== Mus musculus Rpgr (X-linked retinitis pigmentosa GTPase regulator) ==

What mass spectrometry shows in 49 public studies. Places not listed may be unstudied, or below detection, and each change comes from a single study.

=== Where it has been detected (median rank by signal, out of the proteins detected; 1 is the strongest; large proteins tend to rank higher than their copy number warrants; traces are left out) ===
testis — no. 2200 of 5200 (7 studies, 1900 to 4800)
cerebral cortex — no. 3300 of 7900 (2 studies, 1600 to 4900)
glomerulus — no. 2400 of 4000 (1 study)
cortex — no. 2500 of 4200 (1 study)
astrocytes — no. 3300 of 6800 (2 studies, 3100 to 3500)
round spermatids — no. 3300 of 6100 (2 studies, 3000 to 3500)
embryonic stem cells — no. 3100 of 5400 (2 studies, 2700 to 3600)
spermatocytes — no. 3700 of 7000 (1 study)
striatum — no. 4000 of 7800 (3 studies, 3800 to 5300)
mini-oocytes — no. 3600 of 6000 (1 study)
liver — no. 4300 of 8100 (2 studies, 1400 to 7200)
cortical neurons — no. 4400 of 7700 (2 studies, 4200 to 4600)
brain — no. 4700 of 8300 (5 studies, 3700 to 5000)
embryo head — no. 4400 of 7400 (1 study)
primary neurons — no. 5000 of 9200 (1 study)
retina — no. 4600 of 7500 (2 studies, 4400 to 4800)
neuroblastoma tumor — no. 5000 of 8200 (2 studies, 3600 to 6300)
thalamus — no. 5300 of 8800 (1 study)
hippocampus — no. 4900 of 7700 (3 studies, 3700 to 5700)
stomach — no. 4800 of 7100 (1 study)
hippocampal neurons — no. 5100 of 8000 (1 study)
kidney — no. 7200 of 11000 (1 study)

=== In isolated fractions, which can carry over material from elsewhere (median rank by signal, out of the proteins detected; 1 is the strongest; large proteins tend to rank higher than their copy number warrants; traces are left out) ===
lung, nuclear extract — no. 760 of 7400 (1 study)
kidney, nuclear extract — no. 1200 of 7200 (1 study)

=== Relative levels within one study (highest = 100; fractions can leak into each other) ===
liver 100, brain 10, kidney 8
fractions of neural stem cells: cytosol 100, whole 71, nucleus 24

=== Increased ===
mouse EPP2 pancreatic cancer cells with doxycycline-induced Cas9 | Elp3 knockout vs control, both with 50 nM rapamycin | 3.1x (n=5)
oocyte-like cells (mini-oocytes) induced in culture from mouse embryonic stem cells vs fully grown oocytes collected from ovaries of mice | 4F mini-oocytes (day 21) vs in vivo fully grown oocytes | 2.5x (n=3)
oocyte-like cells (mini-oocytes) induced in culture from mouse embryonic stem cells vs fully grown oocytes collected from ovaries of mice | 8F mini-oocytes (day 21) vs in vivo fully grown oocytes | 2.2x (n=3)
sorted male germ cells from mouse testis | zygotene vs leptotene spermatocytes | 1.7x (n=3)

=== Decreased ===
brain of C57BL/6J mice | 4 weeks vs 1 week of age | 1.7x (n=9)
mouse embryonic fibroblasts and early iPSC colonies during reprogramming with Yamanaka factors | CYLD-deficient vs wild-type, day 3 of reprogramming | 2.2x (n=3)
sorted male germ cells from mouse testis | early pachytene vs zygotene spermatocytes | 1.6x (n=3)
testis of 11-month-old male mice | human aromatase overexpression (AROM+) vs wild type | 1.9x (n=3)
testes of adult mice | Mov10l1 conditional knockout vs littermate control | 7.2x (n=5)
testis of six-week-old male C57 mice | NHWD870 (4 mg/kg, 3 weeks) vs untreated | 1.5x (n=3)

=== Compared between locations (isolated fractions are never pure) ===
Mus musculus nuclear extract | kidney vs liver, ZT4 | 3.1x higher (n=3)
Mus musculus nuclear extract | kidney vs liver, ZT7 | 19x higher (n=3)
Mus musculus nuclear extract | kidney vs liver, ZT10 | 3.4x higher (n=3)
Mus musculus | liver vs brain | 10x higher (n=2)
Mus musculus nuclear extract | lung vs liver, ZT7 | 13x higher (n=3)
Mus musculus nuclear extract | lung vs liver, ZT10 | 11x higher (n=3)
mouse neural stem cells | nucleus vs whole cell input | 2.8x lower (n=4)
mouse neural stem cells | nucleus vs cytosol | 4.1x lower (n=4)

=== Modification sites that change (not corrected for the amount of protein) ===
S518 phosphorylation (Q9R0X5): mouse embryonic stem cells grown in SILAC medium | etoposide (0.5 µM, 4 h) vs untreated | 1.9x lower (n=2)
S518 phosphorylation (Q9R0X5): Erk1-knockout, Erk2-null mouse embryonic stem cells expressing analogue-sensitive Erk2 Q103A and inducible cRAF-ErT2 | 4OHT induction of cRAF-ErT2 (2 h) vs non-induced, both with DMSO | 2.1x higher (n=3)
S518 phosphorylation (Q9R0X5): Erk1-knockout, Erk2-null mouse embryonic stem cells expressing analogue-sensitive Erk2 Q103A and inducible cRAF-ErT2 | 1-NM-PP1 vs DMSO pretreatment, both with 4OHT induction | 1.7x lower (n=3)
S914 phosphorylation (Q9R0X5): hippocampus of 4-week-old mice | TrkC D240A;D242A knock-in vs wild type | 1.4x higher (n=4)